Proteins co-purifying with FLAG-tagged NDUFAB1 from human HEK293T cells

NDUFAB1 is the mitochondrial acyl carrier protein, a small protein that carries growing acyl chains on a 4'-phosphopantetheine arm. Through this acylated arm it binds members of the LYR-motif (LYRM) protein family, which take part in iron-sulfur cluster synthesis and in building respiratory chain complexes and the mitoribosome. Digitonin-solubilised human HEK293T cells expressing FLAG-tagged NDUFAB1 were purified on anti-FLAG resin and compared with the same purification from wild-type cells.

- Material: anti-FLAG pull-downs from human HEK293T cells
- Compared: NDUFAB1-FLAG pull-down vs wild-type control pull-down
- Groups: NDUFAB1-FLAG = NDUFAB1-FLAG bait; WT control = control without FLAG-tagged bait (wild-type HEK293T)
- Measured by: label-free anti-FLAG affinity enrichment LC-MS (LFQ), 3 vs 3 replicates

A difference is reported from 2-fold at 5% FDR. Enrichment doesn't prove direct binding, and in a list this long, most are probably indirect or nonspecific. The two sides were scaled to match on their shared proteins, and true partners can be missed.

Of 1258 proteins compared, 123 were enriched.

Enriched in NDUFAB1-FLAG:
LYR motif-containing protein 4 (LYRM4) [Q9HD34]: 370×, 3/3 agree; Protein FMC1 homolog (FMC1) [Q96HJ9]: 280×, 3/3 agree; LYR motif-containing protein 2 (LYRM2) [Q9NU23]: 160×, 3/3 agree; ATP synthase mitochondrial F1 complex assembly factor 2 (ATPAF2) [Q8N5M1]: 150×, 3/3 agree; Cysteine desulfurase (NFS1) [Q9Y697]: 140×, 3/3 agree; 3-oxoacyl-[acyl-carrier-protein] synthase, mitochondrial (OXSM) [Q9NWU1]: 120×, 3/3 agree; Acyl carrier protein, mitochondrial (NDUFAB1) [O14561]: 85×, 3/3 agree; Mitochondrial ribosome and complex I assembly factor AltMIEF1 (MIEF1) [L0R8F8]: 84×, 3/3 agree; Large ribosomal subunit protein uL14m (MRPL14) [Q6P1L8]: 55×, 3/3 agree; Complex III assembly factor LYRM7 (LYRM7) [Q5U5X0]: 49×, 3/3 agree; NADH dehydrogenase [ubiquinone] 1 alpha subcomplex subunit 6 (NDUFA6) [P56556]: 20×, 3/3 agree; Glycine dehydrogenase (decarboxylating), mitochondrial (GLDC) [P23378]: 20×, 3/3 agree; Mitochondrial assembly of ribosomal large subunit protein 1 (MALSU1) [Q96EH3]: 15×, 3/3 agree; NADH dehydrogenase [ubiquinone] 1 alpha subcomplex subunit 11 (NDUFA11) [Q86Y39]: 13×, 3/3 agree; GrpE protein homolog 2, mitochondrial (GRPEL2) [Q8TAA5]: 9.6×, 3/3 agree; Cytochrome b-c1 complex subunit Rieske, mitochondrial (UQCRFS1/UQCRFS1P1) [P47985]: 7.4×, 3/3 agree; NADH dehydrogenase [ubiquinone] 1 beta subcomplex subunit 8, mitochondrial (NDUFB8) [O95169]: 7×, 3/3 agree; NADH dehydrogenase [ubiquinone] iron-sulfur protein 7, mitochondrial (NDUFS7) [O75251]: 6.9×, 3/3 agree; Zinc phosphodiesterase ELAC protein 2 (ELAC2) [Q9BQ52]: 6.3×, 3/3 agree; Ubiquinol-cytochrome c reductase complex assembly factor 2 (UQCC2) [Q9BRT2]: 6.1×, 3/3 agree; Distal membrane-arm assembly complex protein 2 (DMAC2) [Q9NW81]: 5.9×, 3/3 agree; NADH dehydrogenase [ubiquinone] 1 beta subcomplex subunit 5, mitochondrial (NDUFB5) [O43674]: 5.7×, 3/3 agree; Pseudouridylate synthase RPUSD4, mitochondrial (RPUSD4) [Q96CM3]: 5.6×, 3/3 agree; Large ribosomal subunit protein uL24m (MRPL24) [Q96A35]: 5.6×, 3/3 agree; Large ribosomal subunit protein bL21m (MRPL21) [Q7Z2W9]: 5.5×, 3/3 agree; Large ribosomal subunit protein bL19m (MRPL19) [P49406]: 5.5×, 3/3 agree.
NADH dehydrogenase [ubiquinone] 1 beta subcomplex subunit 1 (NDUFB1) [O75438]: 5.5×, 3/3 agree; NADH dehydrogenase [ubiquinone] 1 beta subcomplex subunit 6 (NDUFB6) [O95139]: 5.3×, 3/3 agree; NADH dehydrogenase [ubiquinone] 1 alpha subcomplex subunit 10, mitochondrial (NDUFA10) [O95299]: 5.3×, 3/3 agree; Probable ATP-dependent RNA helicase DDX28 (DDX28) [Q9NUL7]: 5.3×, 3/3 agree; NADH dehydrogenase [ubiquinone] 1 beta subcomplex subunit 7 (NDUFB7) [P17568]: 5.1×, 3/3 agree; NADH dehydrogenase [ubiquinone] flavoprotein 2, mitochondrial (NDUFV2) [P19404]: 5.1×, 3/3 agree; Pentatricopeptide repeat-containing protein 1, mitochondrial (PTCD1) [O75127]: 4.9×, 3/3 agree; NADH dehydrogenase [ubiquinone] 1 alpha subcomplex subunit 7 (NDUFA7) [O95182]: 4.9×, 3/3 agree; NADH dehydrogenase [ubiquinone] 1 beta subcomplex subunit 4 (NDUFB4) [O95168]: 4.9×, 3/3 agree; NADH dehydrogenase [ubiquinone] 1 alpha subcomplex subunit 9, mitochondrial (NDUFA9) [Q16795]: 4.8×, 3/3 agree; Large ribosomal subunit protein mL39 (MRPL39) [Q9NYK5]: 4.8×, 3/3 agree; NADH-ubiquinone oxidoreductase 75 kDa subunit, mitochondrial (NDUFS1) [P28331]: 4.8×, 3/3 agree; Alanine--tRNA ligase, mitochondrial (AARS2) [Q5JTZ9]: 4.7×, 3/3 agree; FAD-dependent oxidoreductase domain-containing protein 1 (FOXRED1) [Q96CU9]: 4.7×, 3/3 agree; Large ribosomal subunit protein mL64 (GADD45GIP1) [Q8TAE8]: 4.6×, 3/3 agree; Large ribosomal subunit protein mL41 (MRPL41) [Q8IXM3]: 4.5×, 3/3 agree; NADH dehydrogenase [ubiquinone] 1 beta subcomplex subunit 2, mitochondrial (NDUFB2) [O95178]: 4.5×, 3/3 agree; Cytochrome b-c1 complex subunit 2, mitochondrial (UQCRC2) [P22695]: 4.4×, 3/3 agree; Large ribosomal subunit protein uL3m (MRPL3) [P09001]: 4.4×, 3/3 agree; NADH dehydrogenase [ubiquinone] flavoprotein 1, mitochondrial (NDUFV1) [P49821]: 4.4×, 3/3 agree; Cytochrome b-c1 complex subunit 8 (UQCRQ) [O14949]: 4.4×, 3/3 agree; Transcription termination factor 3, mitochondrial (MTERF3) [Q96E29]: 4.4×, 3/3 agree; NADH dehydrogenase [ubiquinone] 1 beta subcomplex subunit 9 (NDUFB9) [Q9Y6M9]: 4.3×, 3/3 agree; Cytochrome b-c1 complex subunit 9 (UQCR10) [Q9UDW1]: 4.3×, 3/3 agree; NADH dehydrogenase [ubiquinone] 1 beta subcomplex subunit 10 (NDUFB10) [O96000]: 4.3×, 3/3 agree; Large ribosomal subunit protein mL66 (MRPS18A) [Q9NVS2]: 4.2×, 3/3 agree.
NADH dehydrogenase [ubiquinone] iron-sulfur protein 6, mitochondrial (NDUFS6) [O75380]: 4.2×, 3/3 agree; Large ribosomal subunit protein mL43 (MRPL43) [Q8N983]: 4.2×, 3/3 agree; Large ribosomal subunit protein mL49 (MRPL49) [Q13405]: 4.1×, 3/3 agree; NADH dehydrogenase [ubiquinone] 1 alpha subcomplex subunit 13 (NDUFA13) [Q9P0J0]: 4.1×, 3/3 agree; NADH dehydrogenase [ubiquinone] 1 alpha subcomplex subunit 2 (NDUFA2) [O43678]: 4.1×, 3/3 agree; Large ribosomal subunit protein bL20m (MRPL20) [Q9BYC9]: 4.1×, 3/3 agree; Large ribosomal subunit protein mL44 (MRPL44) [Q9H9J2]: 4.1×, 3/3 agree; NADH dehydrogenase [ubiquinone] iron-sulfur protein 5 (NDUFS5) [O43920]: 4×, 3/3 agree; Large ribosomal subunit protein mL53 (MRPL53) [Q96EL3]: 4×, 3/3 agree; Cytochrome c1, heme protein, mitochondrial (CYC1) [P08574]: 4×, 3/3 agree; Large ribosomal subunit protein mL63 (MRPL57) [Q9BQC6]: 3.9×, 3/3 agree; Large ribosomal subunit protein mL45 (MRPL45) [Q9BRJ2]: 3.8×, 3/3 agree; NADH dehydrogenase [ubiquinone] 1 alpha subcomplex subunit 5 (NDUFA5) [Q16718]: 3.7×, 3/3 agree; Large ribosomal subunit protein mL55 (MRPL55) [Q7Z7F7]: 3.7×, 3/3 agree; Large ribosomal subunit protein mL42 (MRPL42) [Q9Y6G3]: 3.7×, 3/3 agree; 5'-nucleotidase domain-containing protein 2 (NT5DC2) [Q9H857]: 3.6×, 3/3 agree; Large ribosomal subunit protein uL2m (MRPL2) [Q5T653]: 3.6×, 3/3 agree; Large ribosomal subunit protein uL13m (MRPL13) [Q9BYD1]: 3.6×, 3/3 agree; Large ribosomal subunit protein uL29m (MRPL47) [Q9HD33]: 3.6×, 3/3 agree; Cytochrome b-c1 complex subunit 1, mitochondrial (UQCRC1) [P31930]: 3.6×, 3/3 agree; Large ribosomal subunit protein uL22m (MRPL22) [Q9NWU5]: 3.5×, 3/3 agree; Large ribosomal subunit protein uL16m (MRPL16) [Q9NX20]: 3.5×, 3/3 agree; RCC1-like G exchanging factor-like protein (RCC1L) [Q96I51]: 3.5×, 3/3 agree; Iron-sulfur cluster assembly factor IBA57, mitochondrial (IBA57) [Q5T440]: 3.5×, 3/3 agree; Cytochrome b-c1 complex subunit 7 (UQCRB) [P14927]: 3.4×, 3/3 agree; Large ribosomal subunit protein mL62 (MRPL58) [Q14197]: 3.4×, 3/3 agree.
Large ribosomal subunit protein uL10m (MRPL10) [Q7Z7H8]: 3.4×, 3/3 agree; Large ribosomal subunit protein uL4m (MRPL4) [Q9BYD3]: 3.3×, 3/3 agree; Glutathione peroxidase 1 (GPX1) [P07203]: 3.3×, 3/3 agree; NADH dehydrogenase [ubiquinone] 1 alpha subcomplex subunit 8 (NDUFA8) [P51970]: 3.3×, 3/3 agree; Large ribosomal subunit protein bL32m (MRPL32) [Q9BYC8]: 3.3×, 3/3 agree; Large ribosomal subunit protein bL17m (MRPL17) [Q9NRX2]: 3.2×, 3/3 agree; NADH dehydrogenase [ubiquinone] 1 subunit C2 (NDUFC2/NDUFC2-KCTD14) [O95298]: 3.2×, 3/3 agree; Transcription factor A, mitochondrial (TFAM) [Q00059]: 3.2×, 3/3 agree; Large ribosomal subunit protein uL15m (MRPL15) [Q9P015]: 3.2×, 3/3 agree; Large ribosomal subunit protein mL48 (MRPL48) [Q96GC5]: 3.1×, 3/3 agree; Large ribosomal subunit protein mL37 (MRPL37) [Q9BZE1]: 3.1×, 3/3 agree; NADH dehydrogenase [ubiquinone] iron-sulfur protein 8, mitochondrial (NDUFS8) [O00217]: 3.1×, 3/3 agree; GTP-binding protein 10 (GTPBP10) [A4D1E9]: 3.1×, 3/3 agree; Mitochondrial mRNA pseudouridine synthase RPUSD3 (RPUSD3) [Q6P087]: 3×, 3/3 agree; Large ribosomal subunit protein bL28m (MRPL28) [Q13084]: 3×, 3/3 agree; Large ribosomal subunit protein mL38 (MRPL38) [Q96DV4]: 3×, 3/3 agree; Large ribosomal subunit protein mL51 (MRPL51) [Q4U2R6]: 3×, 3/3 agree; Pseudouridylate synthase TRUB2, mitochondrial (TRUB2) [O95900]: 3×, 3/3 agree; Large ribosomal subunit protein uL1m (MRPL1) [Q9BYD6]: 3×, 3/3 agree; Large ribosomal subunit protein bL34m (MRPL34) [Q9BQ48]: 2.9×, 3/3 agree; Large ribosomal subunit protein bL9m (MRPL9) [Q9BYD2]: 2.9×, 3/3 agree; FAST kinase domain-containing protein 2, mitochondrial (FASTKD2) [Q9NYY8]: 2.9×, 3/3 agree; NADH dehydrogenase [ubiquinone] iron-sulfur protein 3, mitochondrial (NDUFS3) [O75489]: 2.9×, 3/3 agree; Large ribosomal subunit protein bL12m (MRPL12) [P52815]: 2.8×, 3/3 agree; Large ribosomal subunit protein mL46 (MRPL46) [Q9H2W6]: 2.8×, 3/3 agree; Large ribosomal subunit protein uL11m (MRPL11) [Q9Y3B7]: 2.6×, 3/3 agree.
Large ribosomal subunit protein mL50 (MRPL50) [Q8N5N7]: 2.6×, 3/3 agree; Tyrosine--tRNA ligase, mitochondrial (YARS2) [Q9Y2Z4]: 2.5×, 3/3 agree; Copine-3 (CPNE3) [O75131]: 2.3×, 3/3 agree; Coiled-coil-helix-coiled-coil-helix domain-containing protein 2 (CHCHD2/CHCHD2P9) [Q9Y6H1]: 2.1×, 3/3 agree; Mitochondrial inner membrane protein OXA1L (OXA1L) [Q15070]: 2×, 3/3 agree; Ubiquinol-cytochrome c reductase complex assembly factor 6 (UQCC6) [Q69YU5]: 2×, 3/3 agree.

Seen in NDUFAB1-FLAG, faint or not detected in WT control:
Octanoyl-[acyl-carrier-protein]:protein N-octanoyltransferase LIPT2, mitochondrial (LIPT2) [A6NK58]: 3/3 replicates; Succinate dehydrogenase assembly factor 3, mitochondrial (SDHAF3) [Q9NRP4]: 3/3 replicates; Malonyl-CoA decarboxylase, mitochondrial (MLYCD) [O95822]: 3/3 replicates; Nocturnin (NOCT) [Q9UK39]: 3/3 replicates; Protein preY, mitochondrial (PYURF) [Q96I23]: 3/3 replicates; Programmed cell death protein 2-like (PDCD2L) [Q9BRP1]: 3/3 replicates; NADH dehydrogenase [ubiquinone] 1 alpha subcomplex assembly factor 8 (NDUFAF8) [A1L188]: 3/3 replicates; Nucleic acid dioxygenase ALKBH1 (ALKBH1) [Q13686]: 3/3 replicates; NADH dehydrogenase [ubiquinone] iron-sulfur protein 4, mitochondrial (NDUFS4) [O43181]: 3/3 replicates; LYR motif-containing protein 1 (LYRM1) [O43325]: 3/3 replicates; Succinate dehydrogenase assembly factor 1, mitochondrial (SDHAF1) [A6NFY7]: 3/3 replicates; All trans-polyprenyl-diphosphate synthase PDSS1 (PDSS1) [Q5T2R2]: 3/3 replicates; Mitochondrial nucleoid-associated protein 1 (MTNAP1) [Q9BSJ5]: 3/3 replicates.

The most enriched partners are LYRM proteins (LYRM4, FMC1, LYRM2, LYRM7, MIEF1, LYRM1, SDHAF1, SDHAF3, NDUFA6), and several of them are the adaptors through which the carrier protein reaches iron-sulfur cluster synthesis (NFS1), complex I, complex III and ATP synthase assembly. Enzymes of mitochondrial fatty acid and lipoic acid synthesis such as OXSM and LIPT2 also co-purify, along with large mitoribosomal subunit proteins and the assembly factor MALSU1. Because the bait itself sits in complex I, many complex I subunits may be pulled down as part of the assembled complex rather than by direct contact.